## Proteome of P75-positive human neural crest stem cells derived from embryonic stem cells (rows 1–256 of 9754)

Neural crest stem cells were derived from human WA09 embryonic stem cells and sorted for the neurotrophin receptor P75 (NGFR), a common surface marker of neural crest. The neural crest is the embryonic population that gives rise to most craniofacial cartilage and bone. Whole-cell proteins were measured by TMT mass spectrometry.

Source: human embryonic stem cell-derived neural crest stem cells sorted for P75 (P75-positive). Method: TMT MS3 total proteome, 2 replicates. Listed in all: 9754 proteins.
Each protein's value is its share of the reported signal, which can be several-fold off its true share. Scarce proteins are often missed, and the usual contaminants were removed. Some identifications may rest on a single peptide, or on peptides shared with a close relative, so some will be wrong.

rank	symbol	accession	description	amount (ppm)
1	AHNAK	Q09666	Neuroblast differentiation-associated protein AHNAK	5400
2	ACTA2	P62736	Actin, aortic smooth muscle	5000
3	VIM	P08670	Vimentin	3000
4	FLNA	P21333	Filamin-A	3000
5	SPTAN1	Q13813	Spectrin alpha chain, non-erythrocytic 1	2800
6	COL12A1	Q99715	Collagen alpha-1(XII) chain	2700
7	VCL	P18206	Vinculin	2600
8	MYH10	P35580	Myosin-10	2300
9	FLNC	Q14315	Filamin-C	2200
10	PLEC	Q15149	Plectin	2200
11	HSP90B1	P14625	Endoplasmin	2100
12	SPTBN1	Q01082	Spectrin beta chain, non-erythrocytic 1	2000
13	ANXA6	P08133	Annexin A6	2000
14	DYNC1H1	Q14204	Cytoplasmic dynein 1 heavy chain 1	2000
15	HSP90AA1	P07900	Heat shock protein HSP 90-alpha	1900
16	TLN1	Q9Y490	Talin-1	1800
17	HSPA8	P11142	Heat shock cognate 71 kDa protein	1800
18	GAPDH	P04406	Glyceraldehyde-3-phosphate dehydrogenase	1800
19	HSPA5	P11021	Endoplasmic reticulum chaperone BiP	1700
20	PRKDC	P78527	DNA-dependent protein kinase catalytic subunit	1700
21	P4HB	P07237	Protein disulfide-isomerase	1700
22	SERPINH1	P50454	Serpin H1	1700
23	NES	P48681	Nestin	1600
24	RRBP1	Q9P2E9	Ribosome-binding protein 1	1600
25	MAP4	P27816	Microtubule-associated protein 4	1600
26	AKAP12	Q02952	A-kinase anchor protein 12	1600
27	TUBA1A	Q71U36	Tubulin alpha-1A chain	1600
28	PDIA4	P13667	Protein disulfide-isomerase A4	1400
29	MYH9	P35579	Myosin-9	1400
30	FLNB	O75369	Filamin-B	1400
31	EEF2	P13639	Elongation factor 2	1300
32	MAP1B	P46821	Microtubule-associated protein 1B	1300
33	POTEI	P0CG38	POTE ankyrin domain family member I	1300
34	ANXA2	P07355	Annexin A2	1300
35	FASN	P49327	Fatty acid synthase	1300
36	ILF3	Q12906	Interleukin enhancer-binding factor 3	1300
37	H4C1	P62805	Histone H4	1300
38	CALD1	Q05682	Caldesmon	1200
39	STIP1	P31948	Stress-induced-phosphoprotein 1	1200
40	COL6A3	P12111	Collagen alpha-3(VI) chain	1200
41	NEFM	P07197	Neurofilament medium polypeptide	1200
42	ACTN4	O43707	Alpha-actinin-4	1200
43	NCL	P19338	Nucleolin	1200
44	CALR	P27797	Calreticulin	1200
45	H3C1	P68431	Histone H3.1	1200
46	HDLBP	Q00341	Vigilin	1200
47	XRCC5	P13010	X-ray repair cross-complementing protein 5	1200
48	CCT5	P48643	T-complex protein 1 subunit epsilon	1100
49	H2BC1	Q96A08	Histone H2B type 1-A	1100
50	FSCN1	Q16658	Fascin	1100
51	LMNB1	P20700	Lamin-B1	1100
52	TPM3	P06753	Tropomyosin alpha-3 chain	1100
53	XRCC6	P12956	X-ray repair cross-complementing protein 6	1100
54	NASP	P49321	Nuclear autoantigenic sperm protein	1100
55	PRPF8	Q6P2Q9	Pre-mRNA-processing-splicing factor 8	1100
56	UBA1	P22314	Ubiquitin-like modifier-activating enzyme 1	1100
57	NPM1	P06748	Nucleophosmin	1100
58	IGF2BP1	Q9NZI8	Insulin-like growth factor 2 mRNA-binding protein 1	1100
59	CLTC	Q00610	Clathrin heavy chain 1	1100
60	LRP1	Q07954	Prolow-density lipoprotein receptor-related protein 1	1000
61	TLN2	Q9Y4G6	Talin-2	1000
62	MAGED2	Q9UNF1	Melanoma-associated antigen D2	1000
63	COL3A1	P02461	Collagen alpha-1(III) chain	1000
64	CKAP4	Q07065	Cytoskeleton-associated protein 4	1000
65	HNRNPC	P07910	Heterogeneous nuclear ribonucleoproteins C1/C2	1000
66	RPS3A	P61247	Small ribosomal subunit protein eS1	1000
67	PARP1	P09874	Poly [ADP-ribose] polymerase 1	1000
68	HNRNPU	Q00839	Heterogeneous nuclear ribonucleoprotein U	1000
69	VCP	P55072	Transitional endoplasmic reticulum ATPase	1000
70	PDIA3	P30101	Protein disulfide-isomerase A3	990
71	GSN	P06396	Gelsolin	990
72	TPR	P12270	Nucleoprotein TPR	990
73	NUMA1	Q14980	Nuclear mitotic apparatus protein 1	970
74	MACF1	Q9UPN3	Microtubule-actin cross-linking factor 1, isoforms 1/2/3/4/5	970
75	MSN	P26038	Moesin	970
76	HNRNPA3	P51991	Heterogeneous nuclear ribonucleoprotein A3	970
77	TP53BP1	Q12888	TP53-binding protein 1	960
78	EIF3A	Q14152	Eukaryotic translation initiation factor 3 subunit A	960
79	TAGLN	Q01995	Transgelin	950
80	LMNB2	Q03252	Lamin-B2	950
81	LMNA	P02545	Prelamin-A/C	950
82	RANBP2	P49792	E3 SUMO-protein ligase RanBP2	940
83	SNRNP200	O75643	U5 small nuclear ribonucleoprotein 200 kDa helicase	940
84	HNRNPK	P61978	Heterogeneous nuclear ribonucleoprotein K	940
85	EEF1A2	Q05639	Elongation factor 1-alpha 2	940
86	TUBB3	Q13509	Tubulin beta-3 chain	930
87	TPM2	P07951	Tropomyosin beta chain	930
88	TOP1	P11387	DNA topoisomerase 1	930
89	AP2B1	P63010	AP-2 complex subunit beta	930
90	ANXA5	P08758	Annexin A5	920
91	HMGB1	P09429	High mobility group protein B1	910
92	RPS27A	P62979	Ubiquitin-ribosomal protein eS31 fusion protein	910
93	H1-5	P16401	Histone H1.5	910
94	ENO1	P06733	Alpha-enolase	900
95	HSP90AB1	P08238	Heat shock protein HSP 90-beta	890
96	IQGAP2	Q13576	Ras GTPase-activating-like protein IQGAP2	880
97	COL1A1	P02452	Collagen alpha-1(I) chain	880
98	ACLY	P53396	ATP-citrate synthase	880
99	EPB41L2	O43491	Band 4.1-like protein 2	870
100	HNRNPM	P52272	Heterogeneous nuclear ribonucleoprotein M	850
101	DHX9	Q08211	ATP-dependent RNA helicase A	830
102	YWHAE	P62258	14-3-3 protein epsilon	830
103	SF3B2	Q13435	Splicing factor 3B subunit 2	830
104	SSB	P05455	Lupus La protein	830
105	CFL1	P23528	Cofilin-1	830
106	H2AX	P16104	Histone H2AX	820
107	TKT	P29401	Transketolase	820
108	COPA	P53621	Coatomer subunit alpha	820
109	COL1A2	P08123	Collagen alpha-2(I) chain	810
110	IQGAP1	P46940	Ras GTPase-activating-like protein IQGAP1	810
111	HSPD1	P10809	60 kDa heat shock protein, mitochondrial	810
112	TOP2B	Q02880	DNA topoisomerase 2-beta	810
113	PKM	P14618	Pyruvate kinase PKM	810
114	SFPQ	P23246	Splicing factor, proline- and glutamine-rich	810
115	PPIB	P23284	Peptidyl-prolyl cis-trans isomerase B	810
116	GCN1	Q92616	Stalled ribosome sensor GCN1	800
117	LDHB	P07195	L-lactate dehydrogenase B chain	800
118	RPL3	P39023	Large ribosomal subunit protein uL3	800
119	SEPTIN9	Q9UHD8	Septin-9	800
120	NPEPPS	P55786	Puromycin-sensitive aminopeptidase	800
121	CCT8	P50990	T-complex protein 1 subunit theta	790
122	P4HA1	P13674	Prolyl 4-hydroxylase subunit alpha-1	790
123	CFL2	Q9Y281	Cofilin-2	790
124	TJP1	Q07157	Tight junction protein 1	790
125	PRRC2C	Q9Y520	Protein PRRC2C	780
126	RPS4X	P62701	Small ribosomal subunit protein eS4, X isoform	780
127	EIF4G1	Q04637	Eukaryotic translation initiation factor 4 gamma 1	770
128	SMC3	Q9UQE7	Structural maintenance of chromosomes protein 3	770
129	THRAP3	Q9Y2W1	Thyroid hormone receptor-associated protein 3	770
130	SMARCA1	P28370	SWI/SNF-related matrix-associated actin-dependent regulator of chromatin subfamily A member 1	770
131	WDR1	O75083	WD repeat-containing protein 1	770
132	GANAB	Q14697	Neutral alpha-glucosidase AB	770
133	CAP1	Q01518	Adenylyl cyclase-associated protein 1	760
134	CCT2	P78371	T-complex protein 1 subunit beta	760
135	LRPPRC	P42704	Leucine-rich PPR motif-containing protein, mitochondrial	760
136	BZW1	Q7L1Q6	eIF5-mimic protein 2	760
137	RPLP0	P05388	Large ribosomal subunit protein uL10	760
138	NUDC	Q9Y266	Nuclear migration protein nudC	750
139	MATR3	P43243	Matrin-3	750
140	PRDX1	Q06830	Peroxiredoxin-1	750
141	SF3B1	O75533	Splicing factor 3B subunit 1	750
142	CALU	O43852	Calumenin	750
143	CHD4	Q14839	Chromodomain-helicase-DNA-binding protein 4	740
144	PSMD2	Q13200	26S proteasome non-ATPase regulatory subunit 2	740
145	CNN3	Q15417	Calponin-3	730
146	MARCKS	P29966	Myristoylated alanine-rich C-kinase substrate	730
147	PLS3	P13797	Plastin-3	720
148	H1-3	P16402	Histone H1.3	710
149	CAND1	Q86VP6	Cullin-associated NEDD8-dissociated protein 1	710
150	HNRNPR	O43390	Heterogeneous nuclear ribonucleoprotein R	710
151	SEC31A	O94979	Protein transport protein Sec31A	710
152	CTNNA1	P35221	Catenin alpha-1	710
153	LTA4H	P09960	Leukotriene A-4 hydrolase	710
154	KTN1	Q86UP2	Kinectin	710
155	SF3B3	Q15393	Splicing factor 3B subunit 3	710
156	EPRS1	P07814	Bifunctional glutamate/proline--tRNA ligase	710
157	UGDH	O60701	UDP-glucose 6-dehydrogenase	700
158	LDHA	P00338	L-lactate dehydrogenase A chain	700
159	YWHAZ	P63104	14-3-3 protein zeta/delta	700
160	LAMB1	P07942	Laminin subunit beta-1	700
161	CCT3	P49368	T-complex protein 1 subunit gamma	700
162	IGF2BP3	O00425	Insulin-like growth factor 2 mRNA-binding protein 3	690
163	YARS1	P54577	Tyrosine--tRNA ligase, cytoplasmic	690
164	SMC1A	Q14683	Structural maintenance of chromosomes protein 1A	690
165	DPYSL2	Q16555	Dihydropyrimidinase-related protein 2	680
166	IDH1	O75874	Isocitrate dehydrogenase [NADP] cytoplasmic	680
167	CCT6A	P40227	T-complex protein 1 subunit zeta	680
168	IGF2R	P11717	Cation-independent mannose-6-phosphate receptor	680
169	DBN1	Q16643	Drebrin	680
170	PGAM1	P18669	Phosphoglycerate mutase 1	680
171	PGD	P52209	6-phosphogluconate dehydrogenase, decarboxylating	670
172	ADAR	P55265	Double-stranded RNA-specific adenosine deaminase	670
173	DDX17	Q92841	Probable ATP-dependent RNA helicase DDX17	670
174	GTF2I	P78347	General transcription factor II-I	670
175	SMC4	Q9NTJ3	Structural maintenance of chromosomes protein 4	670
176	RCN1	Q15293	Reticulocalbin-1	670
177	RPL18A	Q02543	Large ribosomal subunit protein eL20	660
178	CAD	P27708	Multifunctional protein CAD	660
179	CNOT1	A5YKK6	CCR4-NOT transcription complex subunit 1	660
180	NAA15	Q9BXJ9	N-alpha-acetyltransferase 15, NatA auxiliary subunit	660
181	HYOU1	Q9Y4L1	Hypoxia up-regulated protein 1	660
182	SYNE2	Q8WXH0	Nesprin-2	650
183	AARS1	P49588	Alanine--tRNA ligase, cytoplasmic	650
184	PLIN3	O60664	Perilipin-3	650
185	RPL6	Q02878	Large ribosomal subunit protein eL6	640
186	SMARCA4	P51532	SWI/SNF-related matrix-associated actin-dependent regulator of chromatin subfamily A member 4	640
187	HNRNPA1	P09651	Heterogeneous nuclear ribonucleoprotein A1	640
188	SMC2	O95347	Structural maintenance of chromosomes protein 2	630
189	ATP5F1A	P25705	ATP synthase F(1) complex subunit alpha, mitochondrial	630
190	RPL13A	P40429	Large ribosomal subunit protein uL13	630
191	ALDOA	P04075	Fructose-bisphosphate aldolase A	630
192	RPS2	P15880	Small ribosomal subunit protein uS5	630
193	SEPTIN2	Q15019	Septin-2	620
194	EEF1D	P29692	Elongation factor 1-delta	620
195	MTHFD1	P11586	C-1-tetrahydrofolate synthase, cytoplasmic	620
196	PDIA6	Q15084	Protein disulfide-isomerase A6	620
197	GLOD4	Q9HC38	Glyoxalase domain-containing protein 4	620
198	GDI2	P50395	Rab GDP dissociation inhibitor beta	620
199	EIF4B	P23588	Eukaryotic translation initiation factor 4B	620
200	HSPA9	P38646	Stress-70 protein, mitochondrial	620
201	ACTN1	P12814	Alpha-actinin-1	610
202	FKBP10	Q96AY3	Peptidyl-prolyl cis-trans isomerase FKBP10	610
203	PHGDH	O43175	D-3-phosphoglycerate dehydrogenase	610
204	EIF3C	Q99613	Eukaryotic translation initiation factor 3 subunit C	610
205	SMARCC1	Q92922	SWI/SNF complex subunit SMARCC1	610
206	RPL4	P36578	Large ribosomal subunit protein uL4	610
207	COPB2	P35606	Coatomer subunit beta'	610
208	NUP93	Q8N1F7	Nuclear pore complex protein Nup93	610
209	HSPE1	P61604	10 kDa heat shock protein, mitochondrial	600
210	COL5A1	P20908	Collagen alpha-1(V) chain	600
211	FUBP1	Q96AE4	Far upstream element-binding protein 1	600
212	RPS3	P23396	Small ribosomal subunit protein uS3	600
213	HSPA4	P34932	Heat shock 70 kDa protein 4	600
214	HNRNPUL2	Q1KMD3	Heterogeneous nuclear ribonucleoprotein U-like protein 2	600
215	PPIA	P62937	Peptidyl-prolyl cis-trans isomerase A	600
216	HNRNPAB	Q99729	Heterogeneous nuclear ribonucleoprotein A/B	600
217	KHSRP	Q92945	Far upstream element-binding protein 2	600
218	TNC	P24821	Tenascin	600
219	GOLGB1	Q14789	Golgin subfamily B member 1	590
220	PABPC1	P11940	Polyadenylate-binding protein 1	590
221	XPO1	O14980	Exportin-1	590
222	HNRNPUL1	Q9BUJ2	Heterogeneous nuclear ribonucleoprotein U-like protein 1	590
223	GLG1	Q92896	Golgi apparatus protein 1	590
224	RTRAF	Q9Y224	RNA transcription, translation and transport factor protein	590
225	SMARCA5	O60264	SWI/SNF-related matrix-associated actin-dependent regulator of chromatin subfamily A member 5	590
226	CORO1C	Q9ULV4	Coronin-1C	590
227	CSE1L	P55060	Exportin-2	590
228	DARS1	P14868	Aspartate--tRNA ligase, cytoplasmic	580
229	CCT7	Q99832	T-complex protein 1 subunit eta	580
230	TALDO1	P37837	Transaldolase	580
231	MYO1B	O43795	Unconventional myosin-Ib	580
232	PHF6	Q8IWS0	PHD finger protein 6	580
233	CCAR2	Q8N163	Cell cycle and apoptosis regulator protein 2	580
234	ALDH7A1	P49419	Alpha-aminoadipic semialdehyde dehydrogenase	580
235	DDB1	Q16531	DNA damage-binding protein 1	580
236	NOLC1	Q14978	Nucleolar and coiled-body phosphoprotein 1	580
237	ITGB1	P05556	Integrin beta-1	580
238	CANX	P27824	Calnexin	570
239	RPL5	P46777	Large ribosomal subunit protein uL18	570
240	MTA1	Q13330	Metastasis-associated protein MTA1	570
241	EML4	Q9HC35	Echinoderm microtubule-associated protein-like 4	570
242	RDX	P35241	Radixin	570
243	ST13	P50502	Hsc70-interacting protein	570
244	RTCB	Q9Y3I0	RNA-splicing ligase RtcB homolog	570
245	RPL14	P50914	Large ribosomal subunit protein eL14	570
246	ACIN1	Q9UKV3	Apoptotic chromatin condensation inducer in the nucleus	570
247	UGGT1	Q9NYU2	UDP-glucose:glycoprotein glucosyltransferase 1	570
248	PGK1	P00558	Phosphoglycerate kinase 1	560
249	EEA1	Q15075	Early endosome antigen 1	560
250	RPL23A	P62750	Large ribosomal subunit protein uL23	560
251	SART3	Q15020	Spliceosome associated factor 3, U4/U6 recycling protein	560
252	ANXA1	P04083	Annexin A1	560
253	HNRNPD	Q14103	Heterogeneous nuclear ribonucleoprotein D0	560
254	PRKCSH	P14314	Glucosidase 2 subunit beta	560
255	CLIC4	Q9Y696	Chloride intracellular channel protein 4	560
256	TRIM28	Q13263	Transcription intermediary factor 1-beta	560

Intermediate filaments typical of neural progenitors and migratory cells, vimentin, nestin and neurofilament medium chain, rank high alongside the collagens COL12A1 and COL6A3 and the collagen chaperone SERPINH1. Actin-binding and cytoskeletal proteins such as AHNAK, filamins, vinculin and talin dominate the top.